Whole-cell proteome of budding yeast expressing wild-type 2VYC-YFP from a low-copy plasmid (1 to 253 of 3554)

Budding yeast cells expressed a YFP fusion of a bacterial homomeric protein known by its structure code 2VYC from a low-copy plasmid. The wild-type fusion is the reference for mutants engineered either to polymerize into large filaments while folded or to misfold and aggregate. Whole cells were lysed in SDS and analysed by label-free shotgun proteomics.

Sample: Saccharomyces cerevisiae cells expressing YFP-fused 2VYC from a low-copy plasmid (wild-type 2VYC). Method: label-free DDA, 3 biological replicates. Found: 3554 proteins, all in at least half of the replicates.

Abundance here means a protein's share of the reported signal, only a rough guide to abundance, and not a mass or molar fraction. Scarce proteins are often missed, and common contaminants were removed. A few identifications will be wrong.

Rank,Symbol,Accession,Protein,Abundance (ppm)
1,PDC1,P06169,Pyruvate decarboxylase isozyme 1,24000
2,PGK1,P00560,Phosphoglycerate kinase,18000
3,EFT1,P32324,Elongation factor 2,15000
4,ENO2,P00925,Enolase 2,14000
5,RPS4A,P0CX35,Small ribosomal subunit protein eS4A,11000
6,RPS27A,P35997,Small ribosomal subunit protein eS27A,10000
7,TDH3,P00359,Glyceraldehyde-3-phosphate dehydrogenase 3,10000
8,CDC19,P00549,Pyruvate kinase 1,10000
9,RPS17A,P02407,Small ribosomal subunit protein eS17A,9700
10,RPP0,P05317,Large ribosomal subunit protein uL10,8900
11,RPS3,P05750,Small ribosomal subunit protein uS3,7900
12,MET6,P05694,5-methyltetrahydropteroyltriglutamate--homocysteine methyltransferase,7600
13,RPS7A,P26786,Small ribosomal subunit protein eS7A,6800
14,TPI1,P00942,Triosephosphate isomerase,6600
15,TEF1,P02994,Elongation factor 1-alpha,6100
16,ACT1,P60010,Actin,6100
17,RPS16A,P0CX51,Small ribosomal subunit protein uS9A,6100
18,RPS13,P05756,Small ribosomal subunit protein uS15,6000
19,RPL20A,P0CX23,Large ribosomal subunit protein eL20A,5700
20,RPL12A,P0CX53,Large ribosomal subunit protein uL11A,5600
21,SSZ1,P38788,Ribosome-associated complex subunit SSZ1,5600
22,ASC1,P38011,Small ribosomal subunit protein RACK1,5400
23,RPS19A,P07280,Small ribosomal subunit protein eS19A,5300
24,RPS12,P48589,Small ribosomal subunit protein eS12,5100
25,ADH1,P00330,Alcohol dehydrogenase 1,5000
26,RPS25B,P0C0T4,Small ribosomal subunit protein eS25B,5000
27,RPL10,P41805,Large ribosomal subunit protein uL16,5000
28,RPS5,P26783,Small ribosomal subunit protein uS7,4600
29,ALD6,P54115,"Magnesium-activated aldehyde dehydrogenase, cytosolic",4600
30,FAS2,P19097,Fatty acid synthase subunit alpha,4400
31,GPM1,P00950,Phosphoglycerate mutase 1,4400
32,HSP60,P19882,"Heat shock protein 60, mitochondrial",4400
33,RPL2A,P0CX45,Large ribosomal subunit protein uL2A,4300
34,HHF1,P02309,Histone H4,4300
35,VMA1,P17255,V-type proton ATPase catalytic subunit A,4200
36,FAS1,P07149,Fatty acid synthase subunit beta,3700
37,TAL1,P15019,Transaldolase,3600
38,RPL35A,P0CX84,Large ribosomal subunit protein uL29A,3600
39,ALA1,P40825,"Alanine--tRNA ligase, mitochondrial",3500
40,VMA2,P16140,V-type proton ATPase subunit B,3400
41,RPP1A,P05318,Large ribosomal subunit protein P1A,3400
42,PAB1,P04147,"Polyadenylate-binding protein, cytoplasmic and nuclear",3400
43,PDI1,P17967,Protein disulfide-isomerase,3400
44,SAH1,P39954,Adenosylhomocysteinase,3300
45,RPL27A,P0C2H6,Large ribosomal subunit protein eL27A,3200
46,ENO1,P00924,Enolase 1,3200
47,URA2,P07259,Multifunctional protein URA2,3200
48,TIF1,P10081,ATP-dependent RNA helicase eIF4A,3200
49,SEC53,P07283,Phosphomannomutase,3100
50,YEF3,P16521,Elongation factor 3A,3100
51,PGI1,P12709,Glucose-6-phosphate isomerase,3100
52,SSE1,P32589,Heat shock protein homolog SSE1,3000
53,TSA1,P34760,Peroxiredoxin TSA1,3000
54,SOD1,P00445,Superoxide dismutase [Cu-Zn],3000
55,ATP1,P07251,"ATP synthase subunit alpha, mitochondrial",2900
56,RPS24A,P0CX31,Small ribosomal subunit protein eS24A,2900
57,LEU1,P07264,3-isopropylmalate dehydratase,2900
58,KAP123,P40069,Importin subunit beta-4,2800
59,CYS4,P32582,Cystathionine beta-synthase,2700
60,GND1,P38720,"6-phosphogluconate dehydrogenase, decarboxylating 1",2700
61,ACC1,Q00955,Acetyl-CoA carboxylase,2700
62,PFK2,P16862,ATP-dependent 6-phosphofructokinase subunit beta,2600
63,SHM2,P37291,"Serine hydroxymethyltransferase, cytosolic",2600
64,RPS7B,P48164,Small ribosomal subunit protein eS7B,2600
65,HXK2,P04807,Hexokinase-2,2600
66,RPL5,P26321,Large ribosomal subunit protein uL18,2600
67,RPS18A,P0CX55,Small ribosomal subunit protein uS13A,2500
68,FPR1,P20081,FK506-binding protein 1,2500
69,TKL1,P23254,Transketolase 1,2500
70,THR4,P16120,Threonine synthase,2500
71,HOM6,P31116,Homoserine dehydrogenase,2400
72,POR1,P04840,Non-selective voltage-gated ion channel 1,2400
73,RPL28,P02406,Large ribosomal subunit protein uL15,2400
74,HSC82,P15108,ATP-dependent molecular chaperone HSC82,2300
75,AHP1,P38013,Peroxiredoxin AHP1,2300
76,PFK1,P16861,ATP-dependent 6-phosphofructokinase subunit alpha,2300
77,VAS1,P07806,"Valine--tRNA ligase, mitochondrial",2300
78,ERG10,P41338,Acetyl-CoA acetyltransferase,2300
79,RPS23A,P0CX29,Small ribosomal subunit protein uS12A,2300
80,RPS29A,P41057,Small ribosomal subunit protein uS14A,2200
81,ZEO1,Q08245,Protein ZEO1,2200
82,RPS14B,P39516,Small ribosomal subunit protein uS11B,2200
83,RPL11A,P0C0W9,Large ribosomal subunit protein uL5A,2200
84,SCP160,P06105,Protein SCP160,2200
85,ATP2,P00830,"ATP synthase subunit beta, mitochondrial",2200
86,RPL1A,P0CX43,Large ribosomal subunit protein uL1A,2100
87,RPS6A,P0CX37,Small ribosomal subunit protein eS6A,2100
88,RPS8A,P0CX39,Small ribosomal subunit protein eS8A,2100
89,ILS1,P09436,"Isoleucine--tRNA ligase, cytoplasmic",2100
90,GUS1,P46655,"Glutamate--tRNA ligase, cytoplasmic",2100
91,ILV5,P06168,"Ketol-acid reductoisomerase, mitochondrial",2000
92,RPL3,P14126,Large ribosomal subunit protein uL3,2000
93,RPS2,P25443,Small ribosomal subunit protein uS5,2000
94,SIS1,P25294,Protein SIS1,2000
95,GLY1,P37303,Low specificity L-threonine aldolase,2000
96,RPL32,P38061,Large ribosomal subunit protein eL32,2000
97,HSP104,P31539,Heat shock protein 104,1900
98,TEF4,P36008,Elongation factor 1-gamma 2,1900
99,CPR1,P14832,Peptidyl-prolyl cis-trans isomerase,1900
100,SES1,P07284,"Serine--tRNA ligase, cytoplasmic",1900
101,GDH1,P07262,NADP-specific glutamate dehydrogenase 1,1900
102,DED1,P06634,ATP-dependent RNA helicase DED1,1900
103,ERG13,P54839,Hydroxymethylglutaryl-CoA synthase,1800
104,STI1,P15705,Heat shock protein STI1,1800
105,RPS20,P38701,Small ribosomal subunit protein uS10,1800
106,TDH1,P00360,Glyceraldehyde-3-phosphate dehydrogenase 1,1800
107,GCN1,P33892,eIF-2-alpha kinase activator GCN1,1800
108,RPL18A,P0CX49,Large ribosomal subunit protein eL18A,1800
109,HSP10,P38910,"10 kDa heat shock protein, mitochondrial",1800
110,SSA2,P10592,Heat shock protein SSA2,1800
111,BGL2,P15703,"Glucan 1,3-beta-glucosidase",1800
112,OYE2,Q03558,NADPH dehydrogenase 2,1700
113,SUB2,Q07478,ATP-dependent RNA helicase SUB2,1700
114,CYS3,P31373,Cystathionine gamma-lyase,1700
115,OLA1,P38219,Obg-like ATPase 1,1700
116,RPL17A,P05740,Large ribosomal subunit protein uL22A,1700
117,FRS1,P15624,Phenylalanine--tRNA ligase beta subunit,1700
118,SAR1,P20606,Small COPII coat GTPase SAR1,1700
119,CDC60,P26637,"Leucine--tRNA ligase, cytoplasmic",1700
120,CHC1,P22137,Clathrin heavy chain,1700
121,GRS1,P38088,"Glycine--tRNA ligase 1, mitochondrial",1700
122,KAR2,P16474,Endoplasmic reticulum chaperone BiP,1700
123,VMA5,P31412,V-type proton ATPase subunit C,1600
124,ACS2,P52910,Acetyl-coenzyme A synthetase 2,1600
125,TRX2,P22803,Thioredoxin-2,1600
126,NIP1,P32497,Eukaryotic translation initiation factor 3 subunit C,1600
127,TMA19,P35691,Translationally-controlled tumor protein homolog,1500
128,LSP1,Q12230,Sphingolipid long chain base-responsive protein LSP1,1500
129,ADE6,P38972,Phosphoribosylformylglycinamidine synthase,1500
130,UBA1,P22515,Ubiquitin-activating enzyme E1 1,1500
131,GLN4,P13188,Glutamine--tRNA ligase,1500
132,RPL23A,P0CX41,Large ribosomal subunit protein uL14A,1500
133,RPL8B,P29453,Large ribosomal subunit protein eL8B,1500
134,CDC48,P25694,Cell division control protein 48,1400
135,EFB1,P32471,Elongation factor 1-beta,1400
136,ILV2,P07342,"Acetolactate synthase catalytic subunit, mitochondrial",1400
137,PSA1,P41940,Mannose-1-phosphate guanyltransferase,1400
138,PRO2,P54885,Gamma-glutamyl phosphate reductase,1400
139,HSP26,P15992,Heat shock protein 26,1400
140,NSR1,P27476,Nuclear localization sequence-binding protein,1400
141,ARO1,P08566,Pentafunctional AROM polypeptide,1400
142,NOP56,Q12460,Nucleolar protein 56,1400
143,RPN1,P38764,26S proteasome regulatory subunit RPN1,1400
144,KRS1,P15180,"Lysine--tRNA ligase, cytoplasmic",1400
145,RPS1B,P23248,Small ribosomal subunit protein eS1B,1400
146,ADO1,P47143,Adenosine kinase,1300
147,ERG20,P08524,Farnesyl pyrophosphate synthase,1300
148,VPS1,P21576,Vacuolar protein sorting-associated protein 1,1300
149,BFR1,P38934,Nuclear segregation protein BFR1,1300
150,MET17,P06106,Homocysteine/cysteine synthase,1300
151,EGD2,P38879,Nascent polypeptide-associated complex subunit alpha,1300
152,RPL16B,P26785,Large ribosomal subunit protein uL13B,1300
153,CAR2,P07991,Ornithine aminotransferase,1300
154,TCP1,P12612,T-complex protein 1 subunit alpha,1300
155,SUP45,P12385,Eukaryotic peptide chain release factor subunit 1,1300
156,GPP1,P41277,Glycerol-1-phosphate phosphohydrolase 1,1300
157,RPG1,P38249,Eukaryotic translation initiation factor 3 subunit A,1300
158,CLU1,Q03690,Clustered mitochondria protein 1,1300
159,MMF1,P40185,"Protein MMF1, mitochondrial",1300
160,NEW1,Q08972,[NU+] prion formation protein 1,1300
161,RPL38,P49167,Large ribosomal subunit protein eL38,1200
162,ADK1,P07170,Adenylate kinase,1200
163,WTM1,Q12363,Transcriptional modulator WTM1,1200
164,MIR1,P23641,Mitochondrial phosphate carrier protein,1200
165,GUA1,P38625,GMP synthase [glutamine-hydrolyzing],1200
166,RPL26B,P53221,Large ribosomal subunit protein uL24B,1200
167,TRX1,P22217,Thioredoxin-1,1100
168,RPS11A,P0CX47,Small ribosomal subunit protein uS17A,1100
169,ADE3,P07245,"C-1-tetrahydrofolate synthase, cytoplasmic",1100
170,VTC4,P47075,Vacuolar transporter chaperone complex subunit 4,1100
171,TYS1,P36421,"Tyrosine--tRNA ligase, cytoplasmic",1100
172,YMR226C,Q05016,NADP-dependent 3-hydroxy acid dehydrogenase,1100
173,ARO8,P53090,Aromatic/aminoadipate aminotransferase 1,1100
174,APE2,P32454,"Aminopeptidase 2, mitochondrial",1100
175,RPS22A,P0C0W1,Small ribosomal subunit protein uS8A,1100
176,RPS29B,P41058,Small ribosomal subunit protein uS14B,1100
177,TRP5,P00931,Tryptophan synthase,1000
178,YDL124W,Q07551,NADPH-dependent alpha-keto amide reductase,1000
179,YDR341C,Q05506,"Arginine--tRNA ligase, cytoplasmic",1000
180,CPR6,P53691,Peptidyl-prolyl cis-trans isomerase CPR6,1000
181,TPM1,P17536,Tropomyosin-1,1000
182,RPL6A,Q02326,Large ribosomal subunit protein eL6A,1000
183,PHO88,P38264,SRP-independent targeting protein 3,1000
184,ADE57,P07244,"Bifunctional purine biosynthetic protein ADE5,7",1000
185,PIL1,P53252,Sphingolipid long chain base-responsive protein PIL1,1000
186,CPA2,P03965,Carbamoyl phosphate synthase arginine-specific large chain,1000
187,IPP1,P00817,Inorganic pyrophosphatase,990
188,QCR2,P07257,"Cytochrome b-c1 complex subunit 2, mitochondrial",990
189,MBF1,O14467,Multiprotein-bridging factor 1,990
190,ADH4,P10127,Alcohol dehydrogenase 4,990
191,GVP36,P40531,Protein GVP36,980
192,YHR020W,P38708,Putative proline--tRNA ligase YHR020W,970
193,ARG4,P04076,Argininosuccinate lyase,970
194,SEC23,P15303,Protein transport protein SEC23,960
195,COR1,P07256,"Cytochrome b-c1 complex subunit 1, mitochondrial",960
196,CCT2,P39076,T-complex protein 1 subunit beta,950
197,RRP5,Q05022,rRNA biogenesis protein RRP5,940
198,CCT7,P42943,T-complex protein 1 subunit eta,940
199,ADE13,Q05911,Adenylosuccinate lyase,930
200,CCT8,P47079,T-complex protein 1 subunit theta,930
201,PMA1,P05030,Plasma membrane ATPase 1,930
202,RPL25,P04456,Large ribosomal subunit protein uL23,920
203,SAM2,P19358,S-adenosylmethionine synthase 2,920
204,LIA1,P47120,Deoxyhypusine hydroxylase,910
205,MDH1,P17505,"Malate dehydrogenase, mitochondrial",910
206,SSA1,P10591,Heat shock protein SSA1,910
207,ATP5,P09457,"ATP synthase subunit 5, mitochondrial",910
208,COF1,Q03048,Cofilin,900
209,APA1,P16550,Protein APA1,890
210,SSC1,P0CS90,"Import motor subunit, mitochondrial",880
211,APT1,P49435,Adenine phosphoribosyltransferase 1,880
212,VTC3,Q02725,Vacuolar transporter chaperone 3 complex subunit 3,870
213,FBA1,P14540,Fructose-bisphosphate aldolase,870
214,IDP1,P21954,"Isocitrate dehydrogenase [NADP], mitochondrial",870
215,DAK1,P54838,Dihydroxyacetone kinase 1,870
216,RPN2,P32565,26S proteasome regulatory subunit RPN2,860
217,BAT1,P38891,"Branched-chain-amino-acid aminotransferase, mitochondrial",860
218,ADH3,P07246,"Alcohol dehydrogenase 3, mitochondrial",860
219,POL30,P15873,Proliferating cell nuclear antigen,850
220,THR1,P17423,Homoserine kinase,850
221,UGP1,P32861,UTP--glucose-1-phosphate uridylyltransferase,850
222,GLT1,Q12680,Glutamate synthase [NADH],850
223,SEC21,P32074,Coatomer subunit gamma,850
224,SAC6,P32599,Fimbrin,840
225,HHT1,P61830,Histone H3,840
226,DPS1,P04802,"Aspartate--tRNA ligase, cytoplasmic",840
227,MES1,P00958,"Methionine--tRNA ligase, cytoplasmic",840
228,RNR4,P49723,Ribonucleoside-diphosphate reductase small chain 2,820
229,ADE12,P80210,Adenylosuccinate synthetase,820
230,SGT2,Q12118,Small glutamine-rich tetratricopeptide repeat-containing protein 2,820
231,PMI40,P29952,Mannose-6-phosphate isomerase,820
232,PRE5,P40302,Proteasome subunit alpha type-6,820
233,PDA1,P16387,"Pyruvate dehydrogenase E1 component subunit alpha, mitochondrial",810
234,AAT2,P23542,"Aspartate aminotransferase, cytoplasmic",810
235,ILV3,P39522,"Dihydroxy-acid dehydratase, mitochondrial",810
236,PET9,P18239,"ADP,ATP carrier protein 2",810
237,GUK1,P15454,Guanylate kinase,800
238,NOP1,P15646,rRNA 2'-O-methyltransferase fibrillarin,790
239,YNL247W,P53852,Cysteine--tRNA ligase,790
240,RPL22A,P05749,Large ribosomal subunit protein eL22A,790
241,RPL16A,P26784,Large ribosomal subunit protein uL13A,790
242,ILV1,P00927,"Threonine dehydratase, mitochondrial",790
243,ATP3,P38077,"ATP synthase subunit gamma, mitochondrial",780
244,GLK1,P17709,Glucokinase-1,780
245,STM1,P39015,Suppressor protein STM1,780
246,URA1,P28272,Dihydroorotate dehydrogenase (fumarate),780
247,GET3,Q12154,ATPase GET3,780
248,FUR1,P18562,Uracil phosphoribosyltransferase,770
249,RPL30,P14120,Large ribosomal subunit protein eL30,760
250,YDJ1,P25491,Mitochondrial protein import protein MAS5,760
251,VMA4,P22203,V-type proton ATPase subunit E,760
252,HOM2,P13663,Aspartate-semialdehyde dehydrogenase,760
253,RPS1A,P33442,Small ribosomal subunit protein eS1A,750

Glycolytic enzymes, translation elongation factors and ribosomal proteins dominate the most abundant proteins, as expected for yeast growing on glucose.